Title: Brd7-9 Bromodomain containing 7/9 in Drosophila melanogaster [Q9VLX2]

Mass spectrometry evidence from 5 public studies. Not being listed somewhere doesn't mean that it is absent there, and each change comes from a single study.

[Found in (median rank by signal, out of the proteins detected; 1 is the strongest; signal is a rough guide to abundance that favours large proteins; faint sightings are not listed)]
- S2R+ cells [rank 2400 of 4200 (1 study)]

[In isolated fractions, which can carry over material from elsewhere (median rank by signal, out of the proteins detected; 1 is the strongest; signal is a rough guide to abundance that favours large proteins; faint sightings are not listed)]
- embryo, nuclear matrix [rank 230 of 1300 (1 study)]
- Kc167 cells, nucleus [rank 670 of 3600 (1 study)]
- embryo, nucleus [rank 850 of 3600 (1 study)]

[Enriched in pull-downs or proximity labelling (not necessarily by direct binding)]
- DNA pull-downs of in vitro assembled chromatin from Drosophila melanogaster embryo extract incubated with adult head nuclear extract | meta-loop anchor L34_A39 DNA vs control DNA pull-down | 2x (n=3)